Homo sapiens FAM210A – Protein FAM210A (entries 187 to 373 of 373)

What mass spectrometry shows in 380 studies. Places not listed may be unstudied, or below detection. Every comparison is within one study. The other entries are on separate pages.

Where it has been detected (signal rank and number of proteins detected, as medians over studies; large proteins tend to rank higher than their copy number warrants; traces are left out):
* HaCaT cells | rank 4400 of 8100 (2 studies, 3700 to 5200)
* colon organoids | rank 4300 of 7500 (1 study)
* MDA-MB-231 cells | rank 3900 of 6000 (12 studies, middle half 2700 to 4400)
* HFF-1 cells (Homo sapiens with Human betaherpesvirus 5) | rank 3500 of 5100 (1 study)
* DLD-1 cells | rank 4700 of 8900 (3 studies, 3400 to 5000)
* Huh7 cells | rank 4300 of 7500 (8 studies, middle half 3900 to 5000)
* H441 cells | rank 4300 of 7600 (1 study)
* Ramos cells | rank 4100 of 6700 (2 studies, 4000 to 4200)
* SET-2 cells | rank 3900 of 5900 (1 study)
* COR-L24 cells | rank 4600 of 8500 (1 study)
* leukemic stem/progenitor cells | rank 4500 of 7800 (1 study)
* SaOS-2 cells | rank 4200 of 7000 (1 study)
* U-87 MG cells | rank 4500 of 7900 (2 studies, 4200 to 4800)
* A549 cells | rank 4400 of 7700 (8 studies, middle half 4100 to 4900)
* RCC4 cells | rank 4100 of 6300 (1 study)
* SIG-M5 cells | rank 3900 of 5800 (1 study)
* gastric cancer cell lines | rank 4400 of 7500 (1 study)
* cortical organoids | rank 4000 of 6100 (1 study)
* 1321N1 cells | rank 5300 of 11000 (1 study)
* AsPC-1 cells | rank 4200 of 6700 (1 study)
* A431 cells | rank 4600 of 7900 (3 studies, 2800 to 4700)
* JeKo-1 cells | rank 3800 of 5500 (1 study)
* ML-2 cells | rank 3900 of 5800 (1 study)
* cardiac endothelial cells | rank 4800 of 8400 (1 study)
* kidney tubular epithelial cells | rank 5000 of 9200 (1 study)
* PLB-985 cells | rank 4000 of 5900 (1 study)
* metastatic pancreatic ductal adenocarcinoma tumor | rank 4300 of 7000 (1 study)
* kidney endothelial cells | rank 4800 of 8500 (1 study)
* MRC-5 cells | rank 4000 of 5900 (1 study)
* SK-MEL-147 cells | rank 4600 of 8000 (1 study)
* liver endothelial cells | rank 4800 of 8400 (1 study)
* mobilized peripheral blood CD34+ cells | rank 4800 of 8300 (1 study)
* KG-1 cells | rank 4100 of 6000 (1 study)
* OCI-Ly1 cells | rank 4600 of 7900 (1 study)
* EOL-1 cells | rank 4000 of 5900 (1 study)
* TEX cells | rank 4300 of 6800 (1 study)
* jejunal mucosa | rank 4200 of 6400 (1 study)
* NCI-H292 cells | rank 4000 of 6000 (1 study)
* microglia | rank 4500 of 7200 (1 study)
* peripheral blood mononuclear cells | rank 4300 of 6600 (1 study)
* articular chondrocytes | rank 4500 of 7200 (1 study)
* MRC-5 cells (Homo sapiens with Simian adenovirus Y25 with Severe acute respiratory syndrome coronavirus 2) | rank 4000 of 5900 (1 study)
* D283 Med cells | rank 5100 of 9600 (1 study)
* skin organoid epidermis | rank 4400 of 7100 (1 study)
* NCI-H660 cells | rank 5200 of 9500 (1 study)
* T-REx-293 cells | rank 5000 of 8900 (1 study)
* RS4;11 cells | rank 4100 of 5800 (1 study)
* aortic endothelial cells | rank 4900 of 8600 (1 study)
* VCaP cells | rank 4500 of 7100 (1 study)
* fibroblasts (Homo sapiens with Human betaherpesvirus 5) | rank 4400 of 6900 (1 study)
* cancer cell lines | rank 4600 of 7300 (1 study)
* OCI-AML5 cells | rank 4100 of 5900 (1 study)
* NALM-6 cells | rank 4800 of 8100 (1 study)
* MFM223 and MDA-MB-231 cells | rank 4500 of 6900 (1 study)
* kidney | rank 4300 of 6400 (1 study)
* foreskin fibroblasts | rank 4600 of 7200 (1 study)
* KCNR cells | rank 5100 of 8700 (1 study)
* HT-1080 cells | rank 4900 of 8200 (3 studies, 2200 to 5100)
* cultured breast cell line | rank 4600 of 6900 (1 study)
* T24 cells | rank 4800 of 7700 (2 studies, 3600 to 6100)
* osteosarcoma cells | rank 4600 of 7100 (1 study)
* SEM cells | rank 5000 of 8100 (1 study)
* iPSC-derived astrocytes (Homo sapiens with JC polyomavirus) | rank 4800 of 7600 (1 study)
* endothelial colony forming cells | rank 5000 of 8300 (1 study)
* HepG2 cells | rank 5000 of 8200 (9 studies, middle half 4000 to 5200)
* lung endothelial cells | rank 5100 of 8500 (1 study)
* HEK293T cells | rank 5500 of 9600 (3 studies, 3000 to 6200)
* bone marrow mesenchymal stem cells | rank 4700 of 7100 (1 study)
* HMy2.C1R cells | rank 5000 of 7700 (1 study)
* BT-549 cells | rank 4800 of 7200 (2 studies, 4400 to 5200)
* osteoblasts | rank 4800 of 7100 (1 study)
* jejunal enteroids | rank 4700 of 6700 (1 study)
* white matter | rank 4800 of 6900 (1 study)
* brain endothelial cells | rank 5300 of 8500 (1 study)
* Huh7 cells (Homo sapiens with Severe acute respiratory syndrome coronavirus 2) | rank 5000 of 7600 (1 study)
* SNU-C5 cells (Homo sapiens with Escherichia coli) | rank 5500 of 9100 (1 study)
* T-ALL cells | rank 5000 of 7500 (1 study)
* TT cells | rank 5200 of 8100 (1 study)
* A2780 cells | rank 5000 of 7300 (1 study)
* embryoid bodies | rank 5800 of 9500 (1 study)
* HUVEC | rank 5600 of 8900 (2 studies, 4900 to 6200)
* SNU-C5 cells | rank 5300 of 8000 (1 study)
* hippocampal graft (Homo sapiens with Mus musculus) | rank 5300 of 7600 (1 study)
* 293T cells (Homo sapiens with Severe acute respiratory syndrome coronavirus 2) | rank 5300 of 7600 (1 study)
* 293T cells | rank 5300 of 7600 (1 study)
* Mast97 cells | rank 5800 of 8700 (1 study)
* MAST109 cells | rank 5900 of 8700 (1 study)
* NCI-H929 cells | rank 5800 of 8500 (1 study)
* lymphoma cell lines | rank 6400 of 9100 (1 study)

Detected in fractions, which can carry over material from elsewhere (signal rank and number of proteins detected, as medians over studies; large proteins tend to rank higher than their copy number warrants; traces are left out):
* U2OS cells, mitochondria-enriched membranes | rank 530 of 3900 (1 study)
* cerebral cortex, sarkosyl-insoluble fraction | rank 490 of 1800 (1 study)
* induced pluripotent stem cells, mitochondria-enriched membranes | rank 730 of 3300 (1 study)
* U2OS cells, mitochondrial membranes | rank 1100 of 3600 (1 study)
* metastatic melanoma tissue, extracellular vesicles | rank 1400 of 6000 (1 study)

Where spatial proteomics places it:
* mitochondrion | U2OS cells, NCI-H1568 cells, NCI-H1975 cells, NCI-H2009 cells, NCI-H727 cells, Flp-In 293 cells, MRC-5 cells, liver, HEK293 cells, SGBS adipocytes, iNeurons, iPSC-CMs
* mitochondrial membrane | HCC827 cells, MCF7 cells, NCI-H322 cells, U251 cells

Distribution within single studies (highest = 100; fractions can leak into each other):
* biliary tract cancer cell lines 100, skin cancer cell lines 93, upper aerodigestive tract cancer cell lines 85, pleura cancer cell lines 75, down to endometrium cancer cell lines 30
* BT-549 cells 100, HCC1954 cells 90, SK-BR-3 cells 90, HCC1187 cells 85, down to MCF7 cells 48
* SUM149PT cells 100, MDA-MB-157 cells 58, BT-20 cells 52, HCC38 cells 48, down to MCF7 cells 36
* HL-60 cells 100, HEL92.1.7 cells 50, MOLM-13 cells 43, U-937 cells 42, down to NB4 cells 13
* SK-MEL-1 cells 100, SH-4 cells 100, SK-MEL-3 cells 53, G-361 cells 51, down to RPMI-7951 cells 17
* MHH-CALL-2 cells 100, MN-60 cells 78, ALL-SIL cells 78, COG-LL-356h cells 74, down to NALM-6 cells 42
* SU.86.86 cells 100, KYSE-270 cells 85, COR-L24 cells 46, TT cells 24
* CAL-33 cells 100, SK-N-AS cells 67, Jurkat cells 55, HEK293T cells 22
* HuH-1 cells 100, SNU-182 cells 44, PLC/PRF/5 cells 36, SNU-387 cells 33, down to HuH-6 cells 11
* SK-MEL-2 cells 100, BLM cells 74, NCI-H1975 cells 71, A431 cells 59, down to NCI-H2030 cells 45
* HuH-1 cells 100, SNU-182 cells 44, PLC/PRF/5 cells 36, PH5CH-LTm cells 33, down to Huh-6 cells 11
* fractions of MDA-MB-231 cells: motile vesicles 100, blebbisomes 91, large extracellular vesicles 52, small extracellular vesicles 1

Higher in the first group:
* primary B cells isolated from human peripheral blood and cultured; EBV infection (14 days) vs uninfected: 1.4-fold (n=3)
* human Caco-2 cells; TNFa-mix vs untreated: 1.8-fold (n=6)
* differentiated epithelial cells of human colon organoids grown in vitro vs stem cells of human colon organoids grown in vitro; differentiated cells vs stem cells: 1.8-fold (n=3)
* 10-week cortical organoids differentiated from human induced pluripotent stem cells vs human induced pluripotent stem cells (UCLiOO017-A-1 line); cortical organoids (BrainPhys medium) vs undifferentiated iPSCs: 2.5-fold (n=3)
* cultured human cells (FamC set); Torin plus ATR inhibitor vs Torin alone: 1.4-fold (n=4)
* cultured human cells (FamB set); Torin plus ATR inhibitor vs Torin alone: 1.5-fold (n=4)
* cultured human cells; STM METTL3 inhibitor vs DMSO: 1.5-fold (n=4)
* laser-microdissected epithelial cells from human fallopian tube lesions and high-grade serous carcinoma; invasive carcinoma vs FOXJ1-negative epithelium: 1.7-fold (n=6)
* human HCC827 lung adenocarcinoma cells; gefitinib-resistant HCC827/GR vs parental HCC827: 1.5-fold (n=3)
* human HCCLM3 hepatocellular carcinoma cells; TGFB1 (10 ng/mL, 48 h) vs untreated: 2.4-fold (n=3)
* human HEK293 wild-type cells; hypoxia (1% O2, 1 week) vs normoxia (21% O2): 2.5-fold (n=3)
* CD34-positive hematopoietic stem cells from mobilized peripheral blood of healthy donors, expanded in vitro; 14 days on 3D PDMS scaffolds vs day 0: 1.9-fold (n=4)
* human HFF-1 foreskin fibroblasts; HCMV infection (72 h) vs mock, in wild-type cells: 3.7-fold (n=4)
* human HFF-1 foreskin fibroblasts; HCMV infection (48 h) vs mock, in ZAP knockout cells: 3.9-fold (n=4)
* human HMC3 microglial cells; narciclasine (24 h) vs DMSO: 1.8-fold (n=3)
* human HMC3 microglial cells; Torin2 (24 h) vs DMSO: 2.1-fold (n=3)
* NP-40-soluble fraction of human IMR90 lung fibroblasts; replicative senescent vs proliferative, both ATP-supplemented: 1.6-fold (n=4)
* proliferative early-passage human IMR90 lung fibroblasts; Inflachromene (5 days) vs untreated: 1.7-fold (n=3)
* human KOLF2.1J iPSCs differentiated into neurons in culture; day 10 of neuronal differentiation vs undifferentiated iPSCs: 2.5-fold (n=5)
* human KOLF2.1J iPSCs differentiated into neurons in culture; day 14 of neuronal differentiation vs undifferentiated iPSCs: 3.4-fold (n=5)
* human KOLF2.1J iPSCs differentiated into neurons in culture; day 21 of neuronal differentiation vs undifferentiated iPSCs: 2.9-fold (n=5)
* human Ff-I01 iPSCs differentiated into hepatocyte-like cells in 2D culture; day 13 of differentiation vs day 0 iPSCs: 1.4-fold (n=3)
* human Ff-I01 iPSCs differentiated into hepatocyte-like cells in 2D culture; day 17 of differentiation vs day 0 iPSCs: 2.2-fold (n=2)
* human Ff-I01 iPSCs differentiated into hepatocyte-like cells in 2D culture; day 21 of differentiation vs day 0 iPSCs: 2-fold (n=3)
* human K562 cells with SNORD98 gene inactivated; PMA vs untreated, in SNORD98-inactivated cells: 2.8-fold (n=4)
* human K562 chronic myeloid leukemia cells and their imatinib-resistant derivative ImR; imatinib-resistant ImR vs parental K562, both drug-free: 1.7-fold (n=4)
* fresh-frozen tumour tissue from patients with liver or bile duct cancers; hepatocellular carcinoma vs intrahepatic cholangiocarcinoma on normal liver: 2.4-fold (n=6)
* human MDA-MB-231 breast cancer cells; palbociclib (7 days) vs DMSO, in serum-containing medium: 1.7-fold (n=2)
* human MDA-MB-231 breast cancer cells; palbociclib (7 days) vs DMSO, serum-free medium for the last 24 h: 1.4-fold (n=3)
* human MDA-MB-231 triple-negative breast cancer cells; radioresistant vs parental (radiosensitive): 1.7-fold (n=3)
* human MM.1S multiple myeloma cells; E14 (1 µM, 18 h) vs DMSO: 2.8-fold (n=4)
* human PaTu-8902 pancreatic cancer cells; 500 nM brequinar (7 days) vs DMSO: 1.5-fold (n=3)
* human PaTu-8902 pancreatic cancer cells; 5 uM brequinar (7 days) vs DMSO: 1.5-fold (n=3)
* human RPE1 cells arrested in G1 with palbociclib; palbociclib 6 days vs 2 days: 1.7-fold (n=3)
* human RPE1 cells arrested in G1 with palbociclib; enlarged cells vs contact-inhibited cells, both in palbociclib for 6 days: 1.8-fold (n=3)
* human SH-SY5Y neuroblastoma cells; retinoic acid in 10% FBS for 6 days vs undifferentiated: 3.2-fold (n=3)
* human SH-SY5Y neuroblastoma cells; retinoic acid then retinoic acid plus TPA in 10% FBS for 6 days vs undifferentiated: 3.1-fold (n=3)
* human SH-SY5Y neuroblastoma cells; retinoic acid then retinoic acid plus TPA in 3% FBS for 6 days vs undifferentiated: 2.5-fold (n=3)
* human SH-SY5Y neuroblastoma cells; differentiation for 10 days vs undifferentiated, wild type: 2-fold (n=3)
* vastus lateralis skeletal muscle of adult men; long-term endurance training vs untrained, in men: 1.5-fold (n=9)
* vastus lateralis skeletal muscle of adult women; long-term endurance training vs untrained, in women: 1.4-fold (n=8)
* human SKOV3-IP1 ovarian cancer cells; 500 nM decitabine vs untreated: 1.6-fold (n=3)
* human SUM159 breast cancer cells; MZ1-resistant vs parental: 2-fold (n=4)
* human SW1222 colorectal cancer cells; hypoxia vs normoxia, both at pH 7.4: 2.1-fold (n=3)
* human THP-1 cells; Semliki Forest virus infection vs mock: 2.5-fold (n=4)
* PMA-differentiated human THP-1 macrophages; MVA infection with cytosine arabinoside (12 h) vs mock-infected (12 h): 1.3-fold (n=2)
* PMA-differentiated human THP-1 macrophages vs human THP-1 cells; PMA-differentiated M0 macrophages vs undifferentiated THP-1 monocytes: 1.8-fold (n=3)
* human U937 promonocytic cells; DON vs untreated: 1.3-fold (n=3)

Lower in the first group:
* BRAF-inhibitor-resistant human A375R melanoma cells selected with PLX4032 vs human A375 melanoma cells; BRAF-inhibitor-resistant A375R vs parental A375, both DMSO-treated: quantified only in A375 DMSO (n=4)
* primary normal human bronchial epithelial cells (NHBE) grown in culture; SARS-CoV-2 infection vs mock, both vehicle-treated: 1.8-fold (n=6)
* human HEK cells with inducible His-tagged AFG3L2; doxycycline-induced wild-type AFG3L2 vs uninduced (DMSO): 2-fold (n=5)
* mitoplasts from human HEK293 cells; ATPAF1, ATPAF2 and FMC1 triple knockout vs wild type: 2.4-fold (n=2)
* human HEK293T cells; chronic heat stress 39 °C for 4 days vs 37 °C, Hsp90α knockout: 1.5-fold (n=3)
* human HEK293T cells; ATP5PD knockout vs wild type: 1.8-fold (n=3)
* immature hepatocytes (day 16 of differentiation) derived from human embryonic stem cells; HNF4A DNA-binding domain deletion vs wild type, at day 16: 1.7-fold (n=4)
* human HT-29 colorectal adenocarcinoma cells; 25 µM mitragynine (24 h) vs DMSO vehicle: 6-fold (n=5)
* H9 human embryonic stem cells differentiating into induced neurons by NGN2 induction; day 8 vs day 0 of neuronal differentiation: 1.4-fold (n=2)
* human K029A melanoma cells; chronic BRAF-inhibitor resistant vs parental, both DMSO-treated: 3.3-fold (n=3)
* human LNCaP prostate cancer cells vs human RWPE-1 benign prostate epithelial cells; LNCaP prostate cancer cells vs benign RWPE-1 cells, both in MEM: 1.6-fold (n=3)
* human pluripotent stem cells differentiating into cerebral organoids; 4 days vs 0 min of differentiation: 1.3-fold (n=4)
* human pluripotent stem cells differentiating into cerebral organoids; 8 days vs 0 min of differentiation: 1.4-fold (n=4)
* human U-2 OS osteosarcoma cells; IFN-γ (24 h) vs untreated control at 24 h: 3.7-fold (n=3)
* tissue-engineered human veins; reconditioning with whole blood vs decellularized: 1.8-fold (n=15)

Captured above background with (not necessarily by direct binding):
* streptavidin pull-downs of mitochondrial fractions from human cultured cells expressing TurboID (BF) fusions; NDUFA9 pull-down vs mitochondrial-targeted control, empty vector, DMSO: 3.8-fold (n=3)
* streptavidin pull-downs of mitochondrial fractions from human cultured cells expressing TurboID (BF) fusions; ATP5A pull-down vs mitochondrial-targeted control, empty vector, DMSO: 6.6-fold (n=3)
* anti-FLAG pull-downs from human HaCaT keratinocytes expressing FLAG-tagged dengue virus envelope protein; wild-type envelope pull-down vs control pull-down: quantified only in HaCaT WT E (n=3)
* anti-FLAG pull-downs from human HaCaT keratinocytes expressing FLAG-tagged dengue virus envelope protein; E273T envelope pull-down vs control pull-down: quantified only in HaCaT E273T (n=3)
* Strep-Tactin pull-downs from human HEK293 Jump-In cells expressing Strep-HA tagged bait; SLC6A8 wild-type pull-down vs GFP alone: 9-fold (n=2)
* anti-His pull-downs from human HEK293T Flp-In T-REx cells after DSP cross-linking and digitonin lysis; AFG3L2-His pull-down vs cells without His-tagged bait: 6.8-fold (n=4)
* anti-His pull-downs from human HEK293T Flp-In T-REx cells after DSP cross-linking and digitonin lysis; AFG3L2 E408Q-His pull-down vs cells without His-tagged bait: 4.5-fold (n=4)
* anti-FLAG pull-downs from human Huh7 cells expressing FLAG-tagged dengue virus envelope protein; wild-type envelope pull-down vs control pull-down: quantified only in Huh7 WT E (n=3)
* anti-FLAG pull-downs from human Huh7 cells expressing FLAG-tagged dengue virus envelope protein; E273T envelope pull-down vs control pull-down: quantified only in Huh7 E273T (n=3)

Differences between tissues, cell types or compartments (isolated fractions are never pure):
* extracellular vesicles isolated by density gradient from postmortem brain tissue of individuals with Alzheimer's disease; density fraction 7 (mitochondria-enriched EVs) vs fraction 4 (endo-lysosomal-enriched EVs): 3-fold higher (n=8)
* Homo sapiens CD4+ T cells; membrane/organelle fraction vs cytosol, resting cells: 5.9-fold higher (n=3)
* Homo sapiens; cultured fibroblasts vs cultured keratinocytes: 4.7-fold lower (n=5)
* Homo sapiens; hepatic stellate cells vs hepatocytes: 5-fold lower (n=3)
* Homo sapiens; hiPS cells vs HEK293 cells, both carrying inducible KRAB-dCas9: 2.7-fold higher (n=3)
* Homo sapiens; liver sinusoidal endothelial cells vs hepatocytes: 11-fold lower (n=3)
* extracellular vesicles from human MDA-MB-231 breast cancer cells; MoVes vs small EVs: 310-fold higher (n=3)